**Zea mays LOC100383873 (Cullin-associated NEDD8-dissociated protein 1)**

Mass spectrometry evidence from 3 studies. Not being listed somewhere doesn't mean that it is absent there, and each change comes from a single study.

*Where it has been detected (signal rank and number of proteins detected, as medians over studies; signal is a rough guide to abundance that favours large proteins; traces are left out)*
  root	#820 of 1600 (2 studies, 500 to 1100)

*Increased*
  leaves of popcorn maize seedlings of the osmotic-tolerant inbred line 1824-2 | PEG osmotic stress vs control in tolerant line | 2.1x (n=3)
  leaves of popcorn maize seedlings of the osmotic-sensitive inbred line 1877-3 | PEG osmotic stress vs control in sensitive line | 2.3x (n=3)